Whole-cell proteome of Mycoplasma gallisepticum S6 grown in axenic culture (1 to 212 of 425)

Mycoplasma gallisepticum is a wall-less avian pathogen with a minimal genome. It has few dedicated transcription factors, so chromosome organization is thought to help regulate gene expression. Whole-cell lysates were prepared from exponentially growing cultures with synchronized division that had not been passed through host cells, as a reference for nucleoid fractions from the same cultures.

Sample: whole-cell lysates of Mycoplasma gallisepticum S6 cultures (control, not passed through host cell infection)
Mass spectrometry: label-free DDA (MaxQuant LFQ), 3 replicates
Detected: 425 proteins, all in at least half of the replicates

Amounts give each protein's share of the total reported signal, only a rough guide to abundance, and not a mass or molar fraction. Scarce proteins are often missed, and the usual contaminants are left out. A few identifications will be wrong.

| Rank | Gene | Name | Amount (%) |
| --- | --- | --- | --- |
| 1 | dnaK | Chaperone protein DnaK | 16 |
| 2 | rplL | 50S ribosomal protein L7/L12 | 6.2 |
| 3 | topJ | EAGR-box protein, DnaJ-like protein, may be involved in terminal organelle assembly | 5.4 |
| 4 | plpA | Fibronectin-binding protein | 5.2 |
| 5 | tig | Trigger factor | 3.5 |
| 6 | GCW_03135 | Cytadherence high molecular weight protein 1 | 3.3 |
| 7 | tuf | Elongation factor Tu | 3.1 |
| 8 | grpE | Protein GrpE | 2.3 |
| 9 | greA | Transcription elongation factor GreA | 2.3 |
| 10 | GCW_01010 | Trigger-factor-like protein, SurA N-terminal domain | 2.2 |
| 11 | GCW_00170 | Lipoprotein | 1.7 |
| 12 | frr | Ribosome-recycling factor | 1.7 |
| 13 | trxA_2 | Thioredoxin | 1.6 |
| 14 | rpoE | DNA-directed RNA polymerase subunit delta | 1.6 |
| 15 | pvpA | Phase-variant protein A (PvpA) domain-containingprotein | 1.4 |
| 16 | GCW_00815 | DUF1951 domain-containing protein | 1.4 |
| 17 | GCW_02295 | Putative membrane protein LemA | 1.3 |
| 18 | hup_2 | Histone-like DNA-binding superfamily protein | 1.2 |
| 19 | ppa | Inorganic pyrophosphatase | 1.1 |
| 20 | rplK | 50S ribosomal protein L11 | 1.1 |
| 21 | trxA_1 | Thioredoxin | 1 |
| 22 | mgc2 | p32 adhesin | 0.98 |
| 23 | hlp3 | Cytadherence high molecular weight protein 3 | 0.95 |
| 24 | GCW_91851 | Uncharacterized protein | 0.92 |
| 25 | GCW_01890 | ATP synthase B/B CF(0) | 0.91 |
| 26 | GCW_02275 | DivIVA domain-containing protein | 0.86 |
| 27 | GCW_02685 | Uncharacterized protein | 0.82 |
| 28 | gapd | Glyceraldehyde-3-phosphate dehydrogenase | 0.79 |
| 29 | rplW | 50S ribosomal protein L23 | 0.79 |
| 30 | GCW_01355 | Uncharacterized protein | 0.77 |
| 31 | GCW_01535 | Flavodoxin | 0.77 |
| 32 | rpmA | 50S ribosomal protein L27 | 0.76 |
| 33 | dnaJ_6 | Molecular chaperone DnaJ | 0.76 |
| 34 | GCW_02510 | Uncharacterized protein | 0.72 |
| 35 | GCW_00980 | Lipoprotein | 0.7 |
| 36 | rpsB | 30S ribosomal protein S2 | 0.67 |
| 37 | vlhA | Mycoplasma hemagglutinin VlhA | 0.67 |
| 38 | GCW_03840 | Transmembrane protein | 0.65 |
| 39 | osmC_2 | Peroxyredoxin osmC-like protein | 0.64 |
| 40 | GCW_03380 | Bmp domain-containing protein | 0.59 |
| 41 | rpsT | 30S ribosomal protein S20 | 0.58 |
| 42 | GCW_01845 | Cytadherence-associated protein | 0.57 |
| 43 | GCW_00875 | Lipoprotein | 0.56 |
| 44 | msrB | Peptide methionine sulfoxide reductase MsrB | 0.55 |
| 45 | GCW_03400 | Uncharacterized protein | 0.5 |
| 46 | GCW_03045 | Lipoprotein | 0.49 |
| 47 | gapA | Adhesin | 0.44 |
| 48 | hlp2 | Cytadherence high molecular weight protein 2 | 0.42 |
| 49 | rpsO | 30S ribosomal protein S15 | 0.41 |
| 50 | groEL | 60 kDa chaperonin | 0.41 |
| 51 | GCW_01885 | Chromosome segregation ATPase Smc | 0.4 |
| 52 | GCW_03350 | VlhA.3.03 variable lipoprotein family protein | 0.38 |
| 53 | GCW_91852 | Uncharacterized protein | 0.36 |
| 54 | rpmI | 50S ribosomal protein L35 | 0.35 |
| 55 | dut | Deoxyuridine 5-triphosphate nucleotidohydrolase | 0.31 |
| 56 | GCW_02585 | Uncharacterized protein | 0.3 |
| 57 | hup_1 | Histone-like DNA-binding superfamily protein | 0.28 |
| 58 | atpF | ATP synthase subunit b | 0.26 |
| 59 | GCW_03335 | Variably expressed lipoprotein and hemagglutinin(VlhA) family protein | 0.25 |
| 60 | tpiA | Triosephosphate isomerase | 0.25 |
| 61 | crmA | Cytadherence protein A | 0.25 |
| 62 | rplJ | 50S ribosomal protein L10 | 0.24 |
| 63 | rpmG | 50S ribosomal protein L33 | 0.24 |
| 64 | rpoD | RNA polymerase sigma factor SigA | 0.23 |
| 65 | vlhA.2.02 | VlhA.2.02 variable lipoprotein family protein | 0.21 |
| 66 | secE | Preprotein translocase subunit SecE | 0.21 |
| 67 | GCW_02340 | Uncharacterized protein | 0.2 |
| 68 | rplE | 50S ribosomal protein L5 | 0.2 |
| 69 | rpsJ | 30S ribosomal protein S10 | 0.2 |
| 70 | rplA | 50S ribosomal protein L1 | 0.2 |
| 71 | ybaB | Nucleoid-associated protein GCW_03390 | 0.19 |
| 72 | gatC | Aspartyl/glutamyl-tRNA amidotransferase subunitC | 0.19 |
| 73 | aceF | Dihydrolipoamide acetyltransferase component of pyruvate dehydrogenase complex | 0.19 |
| 74 | GCW_01540 | Uncharacterized protein | 0.18 |
| 75 | rpsP | 30S ribosomal protein S16 | 0.18 |
| 76 | acoA | Pyruvate dehydrogenase E1 component subunit alpha | 0.17 |
| 77 | tsf | Elongation factor Ts | 0.16 |
| 78 | clpB | ClpB chaperone | 0.15 |
| 79 | potD | Spermidine/putrescine ABC transportersubstrate-binding protein | 0.15 |
| 80 | dnaJ_5 | Molecular chaperone DnaJ | 0.15 |
| 81 | rpoC | DNA-directed RNA polymerase subunit beta | 0.15 |
| 82 | rpmH | 50S ribosomal protein L34 | 0.14 |
| 83 | cysP | Peptidase C1, IgG cleavage protease | 0.14 |
| 84 | ptsG_1 | PTS sugar transporter | 0.14 |
| 85 | GCW_03230 | Putative ribosomal protein | 0.13 |
| 86 | GCW_03485 | Mg296 domain-containing protein | 0.13 |
| 87 | ldh | Lactate dehydrogenase | 0.13 |
| 88 | GCW_01795 | Uncharacterized protein | 0.12 |
| 89 | rplD | 50S ribosomal protein L4 | 0.12 |
| 90 | msrA | Peptide methionine sulfoxide reductase MsrA | 0.12 |
| 91 | rpsI | 30S ribosomal protein S9 | 0.12 |
| 92 | ptsA | Phosphoenolpyruvate-protein phosphotransferase | 0.11 |
| 93 | secA | Protein translocase subunit SecA | 0.11 |
| 94 | ssb | Single-stranded DNA-binding protein | 0.11 |
| 95 | fruB | Phosphocarrier protein HPr | 0.11 |
| 96 | nrdI | Protein NrdI | 0.11 |
| 97 | GCW_92794 | N-acetylmuramoyl-L-alanine amidase | 0.11 |
| 98 | GCW_02965 | PDxFFG protein | 0.1 |
| 99 | rplC | 50S ribosomal protein L3 | 0.1 |
| 100 | rpoA | DNA-directed RNA polymerase subunit alpha | 0.1 |
| 101 | GCW_02755 | NADH oxidase | 0.1 |
| 102 | ftsH | ATP-dependent zinc metalloprotease FtsH | 0.1 |
| 103 | fusA | Elongation factor G | 0.1 |
| 104 | nusA | Transcription termination/antitermination protein NusA | 0.098 |
| 105 | rplV | 50S ribosomal protein L22 | 0.097 |
| 106 | GCW_00725 | Probable transcriptional regulatory protein GCW_00725 | 0.095 |
| 107 | rpoB | DNA-directed RNA polymerase subunit beta | 0.095 |
| 108 | GCW_01415 | Uncharacterized protein | 0.093 |
| 109 | acoB | Pyruvate dehydrogenase E1 subunit beta | 0.091 |
| 110 | dnaJ | Molecular chaperone DnaJ | 0.089 |
| 111 | GCW_03360 | VlhA.1.01 variable lipoprotein family protein | 0.086 |
| 112 | GCW_93852 | Uncharacterized protein | 0.083 |
| 113 | pepA | Peptidase M17 | 0.083 |
| 114 | eutD | Phosphotransacetylase | 0.081 |
| 115 | eno | Enolase | 0.08 |
| 116 | uvrA | UvrABC system protein A | 0.08 |
| 117 | GCW_02985 | Prominin-like protein, eukaryotic transmembrane protein, stem-cell marker | 0.08 |
| 118 | rpmF | 50S ribosomal protein L32 | 0.079 |
| 119 | GCW_91278 | Uncharacterized protein | 0.076 |
| 120 | scpB | Segregation and condensation protein B | 0.075 |
| 121 | oppA | Peptide ABC transporter substrate-bindingprotein | 0.074 |
| 122 | GCW_01630 | Multidrug ABC transporter permease | 0.073 |
| 123 | osmC | Organic hydroperoxide resistance protein | 0.071 |
| 124 | rpsU | 30S ribosomal protein S21 | 0.069 |
| 125 | GCW_03740 | Uncharacterized protein | 0.069 |
| 126 | rpsS | 30S ribosomal protein S19 | 0.067 |
| 127 | GCW_02865 | Membrane protein DUF1673 | 0.067 |
| 128 | GCW_00800 | Uncharacterized protein | 0.067 |
| 129 | rpmE | 50S ribosomal protein L31 | 0.066 |
| 130 | GCW_00080 | Putative peptidase (DUF31) | 0.066 |
| 131 | acpS | Holo-[acyl-carrier-protein] synthase | 0.064 |
| 132 | rpmC | 50S ribosomal protein L29 | 0.064 |
| 133 | rplS | 50S ribosomal protein L19 | 0.064 |
| 134 | pgk | Phosphoglycerate kinase | 0.063 |
| 135 | acpP | Acyl carrier protein | 0.062 |
| 136 | rpmJ | 50S ribosomal protein L36 | 0.061 |
| 137 | argS | Arginine--tRNA ligase | 0.061 |
| 138 | GCW_03865 | DUF308 domain-containing protein | 0.056 |
| 139 | rpsM | 30S ribosomal protein S13 | 0.056 |
| 140 | GCW_02495 | Phospholipid-binding protein | 0.055 |
| 141 | GCW_03165 | DUF3713 domain-containing protein | 0.055 |
| 142 | GCW_00640 | Lipoprotein_10 domain-containing protein | 0.054 |
| 143 | rpsL | 30S ribosomal protein S12 | 0.052 |
| 144 | dppC | Peptide ABC transporter permease | 0.051 |
| 145 | GCW_03860 | Uncharacterized protein | 0.05 |
| 146 | rplQ | 50S ribosomal protein L17 | 0.048 |
| 147 | spoT | Guanosine polyphosphate pyrophosphohydrolase | 0.048 |
| 148 | rpsG | 30S ribosomal protein S7 | 0.047 |
| 149 | GCW_00900 | Uncharacterized protein | 0.046 |
| 150 | lon | Lon protease | 0.045 |
| 151 | dppD | Peptide ABC transporter ATP-binding protein | 0.044 |
| 152 | GCW_02800 | Dihydroxyacetone kinase, DAK2 domain fusion protein YloV | 0.044 |
| 153 | def | Peptide deformylase | 0.044 |
| 154 | rpsR | 30S ribosomal protein S18 | 0.043 |
| 155 | apt | Adenine phosphoribosyltransferase | 0.043 |
| 156 | GCW_01940 | VlhA.1.01 variable lipoprotein family protein | 0.043 |
| 157 | rplM | 50S ribosomal protein L13 | 0.043 |
| 158 | GCW_01895 | Esterase | 0.042 |
| 159 | GCW_00085 | Ferritin | 0.042 |
| 160 | GCW_02930 | Lipoprotein | 0.042 |
| 161 | atpD_1 | ATP synthase subunit beta | 0.041 |
| 162 | pykF | Pyruvate kinase | 0.041 |
| 163 | GCW_03965 | Putative peptidase (DUF31) | 0.041 |
| 164 | GCW_01085 | Uncharacterized protein | 0.04 |
| 165 | GCW_01145 | VlhA.3.03 variable lipoprotein family protein | 0.04 |
| 166 | cmk | Cytidylate kinase | 0.039 |
| 167 | GCW_03170 | Lipoprotein | 0.039 |
| 168 | rpsF | 30S ribosomal protein S6 | 0.038 |
| 169 | GCW_00850 | Lipoprotein | 0.038 |
| 170 | rpsE | 30S ribosomal protein S5 | 0.037 |
| 171 | GCW_03660 | ATP synthase gamma chain | 0.035 |
| 172 | rpsD | 30S ribosomal protein S4 | 0.035 |
| 173 | ugpC | sn-glycerol-3-phosphate ABC transporterATP-binding protein | 0.034 |
| 174 | rplB | 50S ribosomal protein L2 | 0.033 |
| 175 | GCW_01450 | Lipoprotein | 0.033 |
| 176 | azoR | FMN-dependent NADH-azoreductase | 0.033 |
| 177 | GCW_00595 | Serine protease | 0.033 |
| 178 | GCW_03345 | VlhA.1.06 variable lipoprotein family protein | 0.033 |
| 179 | GCW_01260 | Uncharacterized protein | 0.032 |
| 180 | nrdF | Ribonucleoside-diphosphate reductase | 0.031 |
| 181 | GCW_03900 | Putative peptidase (DUF31) | 0.031 |
| 182 | GCW_03480 | Esterase | 0.03 |
| 183 | hatA | High affinity transport system protein | 0.03 |
| 184 | GCW_01230 | Glutamine amidotransferase | 0.029 |
| 185 | GCW_03440 | Lipoprotein | 0.029 |
| 186 | asnC | Asparagine--tRNA ligase | 0.029 |
| 187 | rpsQ | 30S ribosomal protein S17 | 0.029 |
| 188 | GCW_01625 | Multidrug ABC transporter ATP-binding protein | 0.029 |
| 189 | mraZ | Transcriptional regulator MraZ | 0.028 |
| 190 | topA | DNA topoisomerase 1 | 0.028 |
| 191 | GCW_00700 | Putative inner membrane peptidase | 0.028 |
| 192 | GCW_03490 | HAD family hydrolase | 0.028 |
| 193 | gpmI | 2,3-bisphosphoglycerate-independent phosphoglycerate mutase | 0.028 |
| 194 | dnaJ_4 | Molecular chaperone DnaJ | 0.027 |
| 195 | scpA | Segregation and condensation protein A | 0.026 |
| 196 | rplT | 50S ribosomal protein L20 | 0.026 |
| 197 | rplR | 50S ribosomal protein L18 | 0.025 |
| 198 | GCW_01545 | Uncharacterized protein | 0.025 |
| 199 | plsC | 1-acyl-sn-glycerol-3-phosphate acyltransferase | 0.024 |
| 200 | fba | Fructose-bisphosphate aldolase | 0.024 |
| 201 | gyrB | DNA gyrase subunit B | 0.023 |
| 202 | GCW_02300 | AAA ATPase containing von Willebrand factor type A (VWA) domain | 0.023 |
| 203 | rpmB | 50S ribosomal protein L28 | 0.023 |
| 204 | vlhA.2.01 | VlhA.2.01 variable lipoprotein family protein | 0.023 |
| 205 | rplF | 50S ribosomal protein L6 | 0.023 |
| 206 | pepC_2 | Aminopeptidase | 0.022 |
| 207 | GCW_01810 | Uncharacterized protein | 0.022 |
| 208 | rpsH | 30S ribosomal protein S8 | 0.022 |
| 209 | tktA_1 | Transketolase | 0.021 |
| 210 | gyrA | DNA gyrase subunit A | 0.021 |
| 211 | GCW_03205 | Uncharacterized protein | 0.021 |
| 212 | csn1 | CRISPR-associated endonuclease Cas9 | 0.021 |

The chaperone DnaK is by far the most abundant protein, followed by ribosomal protein L7/L12; trigger factor and elongation factor Tu also rank high. This reflects the large share of protein-folding and translation machinery in a small bacterium. Surface adhesins and lipoproteins such as PlpA, GapA, the p32 adhesin and VlhA are also well represented, fitting the organism's reliance on cytadherence. The replicates are technical sample-preparation repeats, not independent cultures.